# Rpp25 Ribonuclease P protein subunit p25, Mus musculus

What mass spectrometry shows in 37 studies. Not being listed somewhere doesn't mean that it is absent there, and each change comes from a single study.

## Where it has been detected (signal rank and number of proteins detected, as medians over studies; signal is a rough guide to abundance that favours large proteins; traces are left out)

• pluripotent stem cells; rank 1300 of 7000 (1 study)
• neuroblastoma tumor; rank 3000 of 8200 (2 studies, 2000 to 3900)
• embryonic stem cells; rank 2600 of 5100 (16 studies, middle half 2100 to 2900)
• CGR8 cells; rank 2900 of 6000 (1 study)
• NSC-34 cells; rank 3000 of 6300 (1 study)
• olfactory bulb; rank 2500 of 3600 (1 study)
• Neuro-2a cells; rank 3600 of 7200 (2 studies, 3500 to 3700)
• retina; rank 4600 of 7700 (1 study)
• ovary; rank 4400 of 6900 (2 studies, 4000 to 4800)
• MH22a cells; rank 4300 of 6300 (1 study)
• testis; rank 5500 of 8600 (1 study)
• brain; rank 6600 of 9900 (1 study)

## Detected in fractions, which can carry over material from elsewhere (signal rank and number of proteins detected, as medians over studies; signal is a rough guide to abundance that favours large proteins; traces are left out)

• embryonic stem cells, mitotic chromosomes; rank 740 of 3100 (1 study)
• embryonic stem cells, nucleus; rank 1400 of 6700 (1 study)

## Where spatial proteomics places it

• nucleus, non-chromatin; E14TG2a cells

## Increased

• SGC-0946 vs DMSO [mouse CD8 T cells activated and expanded in culture for 8 days]: 2.8x (n=4)
• 2i + LIF medium vs serum + LIF medium [chromatin purified by SPACE from 46C mouse embryonic stem cells]: 3.9x (n=2)
• 2i + LIF medium vs serum + LIF medium [46C mouse embryonic stem cells]: 1.7x (n=2)
• osmotic stress (sucrose 450 mosm/L, 24 h) vs control medium, both mock transfected [mouse embryonic fibroblast (MEF) cells]: 3.2x (n=5)
• osmotic stress (sucrose 450 mosm/L, 24 h) vs control medium, both Bpgm knockdown [mouse embryonic fibroblast (MEF) cells]: 2.4x (n=5)

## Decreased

• 24 h of epiblast-like cell induction vs untreated [mouse embryonic stem cells (E14TG2a) differentiated towards epiblast-like cells]: 1.7x (n=4)
• 48 h of epiblast-like cell induction vs untreated [mouse embryonic stem cells (E14TG2a) differentiated towards epiblast-like cells]: 2.7x (n=4)
• 72 h of epiblast-like cell induction vs untreated [mouse embryonic stem cells (E14TG2a) differentiated towards epiblast-like cells]: 3.4x (n=4)
• serum/LIF steady state vs 2iL ground state [mouse E14Tg2a embryonic stem cells]: 2.3x (n=3)
• epiblast-like stem cells (72 h) vs 2iL ground state [mouse E14Tg2a embryonic stem cells]: 2.2x (n=3)
• 2iL to serum/LIF for 1 day vs 2iL [mouse E14Tg2a embryonic stem cells]: 1.7x (n=3)
• 2iL to serum/LIF for 3 days vs 2iL [mouse E14Tg2a embryonic stem cells]: 2.1x (n=3)
• 2iL to serum/LIF for 7 days vs 2iL [mouse E14Tg2a embryonic stem cells]: 2.3x (n=3)
• epiblast-like cells (48 h differentiation) vs naive embryonic stem cells, both wild type [epiblast-like cells differentiated for 48 h from mouse J1 embryonic stem cells vs naive mouse J1 embryonic stem cells cultured in 2i/LIF]: 2.1x (n=3)
• 96 h vs 0 h [mouse embryonic stem cell-derived gastruloids]: quantified only in 0 h (n=3)
• 120 h vs 0 h [mouse embryonic stem cell-derived gastruloids]: quantified only in 0 h (n=3)
• IL-4 vs untreated [cultured primary mouse mast cells]: 1.6x (n=4)
• IL-4 and IL-33 vs untreated [cultured primary mouse mast cells]: 3.6x (n=4)
• IgE, IL-4 and IL-33 vs untreated [cultured primary mouse mast cells]: 2.2x (n=4)

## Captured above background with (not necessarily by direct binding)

• Klf2 pull-down vs control pull-down [nuclear extracts of mouse embryonic stem cells incubated with beads]: 3.7x (n=2, technical repeats)

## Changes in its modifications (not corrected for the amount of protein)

• S162 phosphorylation (Q91WE3): 72 h of epiblast-like cell induction vs untreated [mouse embryonic stem cells (E14TG2a) differentiated towards epiblast-like cells]: 2.6x lower (n=4)